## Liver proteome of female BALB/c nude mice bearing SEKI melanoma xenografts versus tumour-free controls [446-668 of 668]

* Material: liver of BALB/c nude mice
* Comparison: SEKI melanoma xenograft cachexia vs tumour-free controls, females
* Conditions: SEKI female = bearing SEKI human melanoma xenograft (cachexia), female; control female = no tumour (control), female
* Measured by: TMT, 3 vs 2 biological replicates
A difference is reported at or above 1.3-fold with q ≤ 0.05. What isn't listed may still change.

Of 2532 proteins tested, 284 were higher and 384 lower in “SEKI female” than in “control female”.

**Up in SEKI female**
gene	description	fold change	same direction in
Ctnnd1	Catenin delta-1	1.3×	3/3
Cyp3a13	Cytochrome P450 3A13	1.3×	3/3
Rps13	Small ribosomal subunit protein uS15	1.3×	3/3
Tpm4	Tropomyosin alpha-4 chain	1.3×	3/3
Dynll1	Dynein light chain 1, cytoplasmic	1.3×	3/3
Cept1	Choline/ethanolaminephosphotransferase 1	1.3×	3/3
Rpl18	Large ribosomal subunit protein eL18	1.3×	3/3
Rps25	Small ribosomal subunit protein eS25	1.3×	3/3
Pdcd4	Programmed cell death protein 4	1.3×	3/3
Ap3b1	AP-3 complex subunit beta-1	1.3×	3/3
Lpgat1	Acyl-CoA:lysophosphatidylglycerol acyltransferase 1	1.3×	3/3
Spryd4	SPRY domain-containing protein 4	1.3×	3/3
Sh3bgrl	Adapter Sh3bgrl	1.3×	3/3
Ssr4	Translocon-associated protein subunit delta	1.3×	3/3
Rpn1	Dolichyl-diphosphooligosaccharide--protein glycosyltransferase subunit 1	1.3×	3/3
Tbc1d8b	TBC1 domain family member 8B	1.3×	3/3
Rpl34	Large ribosomal subunit protein eL34	1.3×	3/3
Sult1a1	Sulfotransferase 1A1	1.3×	3/3
Nrbp2	Nuclear receptor-binding protein 2	1.3×	3/3
Pdia3	Protein disulfide-isomerase A3	1.3×	3/3
Hdlbp	Vigilin	1.3×	3/3
H1-1	Histone H1.1	1.3×	3/3
Snx2	Sorting nexin-2	1.3×	3/3
Sts	Steryl-sulfatase	1.3×	3/3
Ap1b1	AP-1 complex subunit beta-1	1.3×	3/3
Tf	Serotransferrin	1.3×	3/3
Myh14	Myosin-14	1.3×	3/3
Nrbp1	Nuclear receptor-binding protein	1.3×	3/3
Ddx5	Probable ATP-dependent RNA helicase DDX5	1.3×	3/3
Prpf40a	Pre-mRNA-processing factor 40 homolog A	1.3×	3/3
Fmo3	Flavin-containing monooxygenase 3	1.3×	3/3
Rpl12	Large ribosomal subunit protein uL11	1.3×	3/3
Anp32b	Acidic leucine-rich nuclear phosphoprotein 32 family member B	1.3×	3/3
Tram1	Translocating chain-associated membrane protein 1	1.3×	3/3
Tbc1d15	TBC1 domain family member 15	1.3×	3/3
Rpl17	Large ribosomal subunit protein uL22	1.3×	3/3
Golga2	Golgin subfamily A member 2	1.3×	3/3
Isg15	Ubiquitin-like protein ISG15	1.3×	3/3
Rpl11	Large ribosomal subunit protein uL5	1.3×	3/3
Tdo2	Tryptophan 2,3-dioxygenase	1.3×	3/3
Slc4a1	Band 3 anion transport protein	1.3×	3/3
Rplp2	Large ribosomal subunit protein P2	1.3×	3/3
Myh9	Myosin-9	1.3×	3/3
Dpysl3	Dihydropyrimidinase-related protein 3	1.3×	3/3
B4galt1	Beta-1,4-galactosyltransferase 1	1.3×	3/3
Rpl13	Large ribosomal subunit protein eL13	1.3×	3/3
Sds	L-serine dehydratase/L-threonine deaminase	1.3×	3/3
Sdc4	Syndecan-4	1.3×	3/3
Actn1	Alpha-actinin-1	1.3×	3/3
Rpl10a	Large ribosomal subunit protein uL1	1.3×	3/3
U2af2	Splicing factor U2AF 65 kDa subunit	1.3×	3/3
Arpc4	Actin-related protein 2/3 complex subunit 4	1.3×	3/3
Clptm1	Putative lipid scramblase CLPTM1	1.3×	3/3
Gale	UDP-glucose 4-epimerase	1.3×	3/3
Fubp1	Far upstream element-binding protein 1	1.3×	3/3
Hnrnpab	Heterogeneous nuclear ribonucleoprotein A/B	1.3×	3/3
Ldhd	Probable D-lactate dehydrogenase, mitochondrial	1.3×	3/3
Cul1	Cullin-1	1.3×	3/3
Eif4a3	Eukaryotic initiation factor 4A-III	1.3×	3/3
Rps12	Small ribosomal subunit protein eS12	1.3×	3/3
Calm2	Calmodulin-2	1.3×	3/3
Snrpd2	Small nuclear ribonucleoprotein Sm D2	1.3×	3/3

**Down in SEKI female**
gene	name	fold change	same direction in
D2hgdh	D-2-hydroxyglutarate dehydrogenase, mitochondrial	1.4×	3/3
Acbd5	Acyl-CoA-binding domain-containing protein 5	1.4×	3/3
Nae1	NEDD8-activating enzyme E1 regulatory subunit	1.4×	3/3
Mettl26	Methyltransferase-like 26	1.4×	3/3
Mtx1	Metaxin-1	1.4×	3/3
Ociad1	OCIA domain-containing protein 1	1.4×	3/3
Slco1b2	Solute carrier organic anion transporter family member 1B2	1.4×	3/3
Atp5mg	ATP synthase F(0) complex subunit g, mitochondrial	1.4×	3/3
Uqcrfs1	Cytochrome b-c1 complex subunit Rieske, mitochondrial	1.4×	3/3
Gstt3	Glutathione S-transferase theta-3	1.4×	3/3
Fads2	Acyl-CoA 6-desaturase	1.4×	3/3
Cyp3a11	Cytochrome P450 3A11	1.4×	3/3
Gstm6	Glutathione S-transferase Mu 6	1.4×	3/3
Nnt	NAD(P) transhydrogenase, mitochondrial	1.4×	3/3
Dlst	Dihydrolipoyllysine-residue succinyltransferase component of 2-oxoglutarate dehydrogenase complex, mitochondrial	1.4×	3/3
Faah	Fatty-acid amide hydrolase 1	1.4×	3/3
Mtss1	Protein MTSS 1	1.4×	3/3
Rtn4ip1	NAD(P)H oxidoreductase RTN4IP1, mitochondrial	1.4×	3/3
Papss2	Bifunctional 3'-phosphoadenosine 5'-phosphosulfate synthase 2	1.4×	3/3
Sars2	Serine--tRNA ligase, mitochondrial	1.4×	3/3
Dglucy	D-glutamate cyclase, mitochondrial	1.4×	3/3
Pcca	Propionyl-CoA carboxylase alpha chain, mitochondrial	1.4×	3/3
Dcxr	L-xylulose reductase	1.4×	3/3
Trap1	Heat shock protein 75 kDa, mitochondrial	1.4×	3/3
Uqcrc1	Cytochrome b-c1 complex subunit 1, mitochondrial	1.4×	3/3
Aox3	Aldehyde oxidase 3	1.4×	3/3
Coasy	Bifunctional coenzyme A synthase	1.4×	3/3
Atp5pd	ATP synthase peripheral stalk subunit d, mitochondrial	1.4×	3/3
Hint2	Adenosine 5'-monophosphoramidase HINT2	1.4×	3/3
Sri	Sorcin	1.4×	3/3
Sfxn5	Sideroflexin-5	1.4×	3/3
Isoc2a	Isochorismatase domain-containing protein 2A	1.4×	3/3
Uqcrb	Cytochrome b-c1 complex subunit 7	1.4×	3/3
Chchd2	Coiled-coil-helix-coiled-coil-helix domain-containing protein 2	1.4×	3/3
Asgr2	Asialoglycoprotein receptor 2	1.4×	3/3
Aldh1a7	Aldehyde dehydrogenase, cytosolic 1	1.4×	3/3
Lypla1	Acyl-protein thioesterase 1	1.4×	3/3
Atp5po	ATP synthase peripheral stalk subunit OSCP, mitochondrial	1.4×	3/3
Eci2	Enoyl-CoA delta isomerase 2	1.4×	3/3
Uqcr10	Cytochrome b-c1 complex subunit 9	1.4×	3/3
Ugdh	UDP-glucose 6-dehydrogenase	1.4×	3/3
Ak4	Adenylate kinase 4, mitochondrial	1.4×	3/3
Rmdn2	Regulator of microtubule dynamics protein 2	1.4×	3/3
Pygl	Glycogen phosphorylase, liver form	1.4×	3/3
Rdh16	Retinol dehydrogenase 16	1.4×	3/3
Atp5f1a	ATP synthase F(1) complex subunit alpha, mitochondrial	1.4×	3/3
Ccs	Copper chaperone for superoxide dismutase	1.4×	3/3
Maob	Amine oxidase [flavin-containing] B	1.4×	3/3
Cdv3	Protein CDV3	1.4×	3/3
Shpk	Sedoheptulokinase	1.4×	3/3
Slc25a13	Electrogenic aspartate/glutamate antiporter SLC25A13, mitochondrial	1.4×	3/3
Q91V76	Ester hydrolase C11orf54 homolog	1.4×	3/3
Fads1	Acyl-CoA (8-3)-desaturase	1.4×	3/3
Aco2	Aconitate hydratase, mitochondrial	1.4×	3/3
Acsf3	Malonate--CoA ligase ACSF3, mitochondrial	1.4×	3/3
Acadm	Medium-chain specific acyl-CoA dehydrogenase, mitochondrial	1.4×	3/3
Uqcrc2	Cytochrome b-c1 complex subunit 2, mitochondrial	1.4×	3/3
Atp5pb	ATP synthase peripheral stalk subunit b, mitochondrial	1.4×	3/3
Dbt	Lipoamide acyltransferase component of branched-chain alpha-keto acid dehydrogenase complex, mitochondrial	1.4×	3/3
Hgd	Homogentisate 1,2-dioxygenase	1.4×	3/3
Clybl	Citramalyl-CoA lyase, mitochondrial	1.4×	3/3
Mccc1	Methylcrotonoyl-CoA carboxylase subunit alpha, mitochondrial	1.4×	3/3
Srsf6	Serine/arginine-rich splicing factor 6	1.4×	3/3
Amdhd2	N-acetylglucosamine-6-phosphate deacetylase	1.4×	3/3
Atp5f1b	ATP synthase F(1) complex catalytic subunit beta, mitochondrial	1.4×	3/3
Cyp7a1	Cytochrome P450 7A1	1.4×	3/3
Uqcrq	Cytochrome b-c1 complex subunit 8	1.4×	3/3
Yap1	Transcriptional coactivator YAP1	1.4×	3/3
Mt-Cyb	Cytochrome b	1.4×	3/3
Prodh2	Hydroxyproline dehydrogenase	1.4×	3/3
Slc25a42	Mitochondrial coenzyme A transporter SLC25A42	1.4×	3/3
Gsto1	Glutathione S-transferase omega-1	1.4×	3/3
Akr1c13	Aldo-keto reductase family 1 member C13	1.4×	3/3
Fbp1	Fructose-1,6-bisphosphatase 1	1.4×	3/3
Ddc	Aromatic-L-amino-acid decarboxylase	1.4×	3/3
Park7	Parkinson disease protein 7 homolog	1.4×	3/3
Ndufa5	NADH dehydrogenase [ubiquinone] 1 alpha subcomplex subunit 5	1.4×	3/3
Dhdh	Trans-1,2-dihydrobenzene-1,2-diol dehydrogenase	1.4×	3/3
Cox6c	Cytochrome c oxidase subunit 6C	1.4×	3/3
Aox1	Aldehyde oxidase 1	1.4×	3/3
Hspe1	10 kDa heat shock protein, mitochondrial	1.4×	3/3
Letm1	Mitochondrial proton/calcium exchanger protein	1.4×	3/3
Arfip1	Arfaptin-1	1.4×	3/3
Fam162a	Protein FAM162A	1.4×	3/3
Sdhb	Succinate dehydrogenase [ubiquinone] iron-sulfur subunit, mitochondrial	1.4×	3/3
Stat5b	Signal transducer and activator of transcription 5B	1.4×	3/3
Slc25a11	Mitochondrial 2-oxoglutarate/malate carrier protein	1.4×	3/3
Hibch	3-hydroxyisobutyryl-CoA hydrolase, mitochondrial	1.3×	3/3
Mif	Macrophage migration inhibitory factor	1.3×	3/3
Bckdha	2-oxoisovalerate dehydrogenase subunit alpha, mitochondrial	1.3×	3/3
Acaa1a	3-ketoacyl-CoA thiolase A, peroxisomal	1.3×	3/3
Vwa8	von Willebrand factor A domain-containing protein 8	1.3×	3/3
Fggy	FGGY carbohydrate kinase domain-containing protein	1.3×	3/3
Hsph1	Heat shock protein 105 kDa	1.3×	3/3
Clpb	Mitochondrial disaggregase	1.3×	3/3
Ppp5c	Serine/threonine-protein phosphatase 5	1.3×	3/3
Sod2	Superoxide dismutase [Mn], mitochondrial	1.3×	3/3
Phb1	Prohibitin 1	1.3×	3/3
Pklr	Pyruvate kinase PKLR	1.3×	3/3
Ndufa7	NADH dehydrogenase [ubiquinone] 1 alpha subcomplex subunit 7	1.3×	3/3
Stau1	Double-stranded RNA-binding protein Staufen homolog 1	1.3×	3/3
Lap3	Cytosol aminopeptidase	1.3×	3/3
Chp1	Calcineurin B homologous protein 1	1.3×	3/3
Bbox1	Gamma-butyrobetaine dioxygenase	1.3×	3/3
Acot8	Acyl-coenzyme A thioesterase 8	1.3×	3/3
Pipox	Peroxisomal sarcosine oxidase	1.3×	3/3
Dgat1	Diacylglycerol O-acyltransferase 1	1.3×	3/3
Gstt2	Glutathione S-transferase theta-2	1.3×	3/3
Acadvl	Very long-chain specific acyl-CoA dehydrogenase, mitochondrial	1.3×	3/3
Sod1	Superoxide dismutase [Cu-Zn]	1.3×	3/3
Nipsnap1	Protein NipSnap homolog 1	1.3×	3/3
Gamt	Guanidinoacetate N-methyltransferase	1.3×	3/3
Fkbp8	Peptidyl-prolyl cis-trans isomerase FKBP8	1.3×	3/3
Atp5mf	ATP synthase F(0) complex subunit f, mitochondrial	1.3×	3/3
Npepl1	Probable aminopeptidase NPEPL1	1.3×	3/3
Tmem205	Transmembrane protein 205	1.3×	3/3
Cox7b	Cytochrome c oxidase subunit 7B, mitochondrial	1.3×	3/3
Dhtkd1	2-oxoadipate dehydrogenase complex component E1	1.3×	3/3
Acaa2	3-ketoacyl-CoA thiolase, mitochondrial	1.3×	3/3
Ndrg2	Protein NDRG2	1.3×	3/3
Cpt2	Carnitine O-palmitoyltransferase 2, mitochondrial	1.3×	3/3
Acly	ATP-citrate synthase	1.3×	3/3
Mrps23	Small ribosomal subunit protein mS23	1.3×	3/3
Haao	3-hydroxyanthranilate 3,4-dioxygenase	1.3×	3/3
Sdf2	Stromal cell-derived factor 2	1.3×	3/3
Pex11a	Peroxisomal membrane protein 11A	1.3×	3/3
Dsg2	Desmoglein-2	1.3×	3/3
Mccc2	Methylcrotonoyl-CoA carboxylase beta chain, mitochondrial	1.3×	3/3
Immt	MICOS complex subunit Mic60	1.3×	3/3
Ndufa13	NADH dehydrogenase [ubiquinone] 1 alpha subcomplex subunit 13	1.3×	3/3
Ca5a	Carbonic anhydrase 5A, mitochondrial	1.3×	3/3
Lpcat3	Lysophospholipid acyltransferase 5	1.3×	3/3
Gk	Glycerol kinase	1.3×	3/3
Srr	Serine racemase	1.3×	3/3
Cyb5a	Cytochrome b5	1.3×	3/3
Chchd3	MICOS complex subunit Mic19	1.3×	3/3
Myh10	Myosin-10	1.3×	3/3
Nadsyn1	Glutamine-dependent NAD(+) synthetase	1.3×	3/3
Pebp1	Phosphatidylethanolamine-binding protein 1	1.3×	3/3
Acy1	Aminoacylase-1	1.3×	3/3
Wdsub1	WD repeat, SAM and U-box domain-containing protein 1	1.3×	3/3
Atad3a	ATPase family AAA domain-containing protein 3A	1.3×	3/3
Acads	Short-chain specific acyl-CoA dehydrogenase, mitochondrial	1.3×	3/3
Cmah	Cytidine monophosphate-N-acetylneuraminic acid hydroxylase	1.3×	3/3
Eno3	Beta-enolase	1.3×	3/3
Cacybp	Calcyclin-binding protein	1.3×	3/3
Cyp4f14	Leukotriene-B4 omega-hydroxylase 3	1.3×	3/3
St13	Hsc70-interacting protein	1.3×	3/3
Ptms	Parathymosin	1.3×	3/3
Acy3	N-acyl-aromatic-L-amino acid amidohydrolase (carboxylate-forming)	1.3×	3/3
Gulo	L-gulonolactone oxidase	1.3×	3/3
Bnip1	Vesicle transport protein SEC20	1.3×	3/3
Timm44	Mitochondrial import inner membrane translocase subunit TIM44	1.3×	3/3
Ech1	Delta(3,5)-Delta(2,4)-dienoyl-CoA isomerase, mitochondrial	1.3×	3/3
Ubxn4	UBX domain-containing protein 4	1.3×	3/3
Bcap31	B-cell receptor-associated protein 31	1.3×	3/3
Casp8	Caspase-8	1.3×	3/3
Cyc1	Cytochrome c1, heme protein, mitochondrial	1.3×	3/3
Hspd1	60 kDa heat shock protein, mitochondrial	1.3×	3/3
Sdha	Succinate dehydrogenase [ubiquinone] flavoprotein subunit, mitochondrial	1.3×	3/3
P01878	Ig alpha chain C region	1.3×	3/3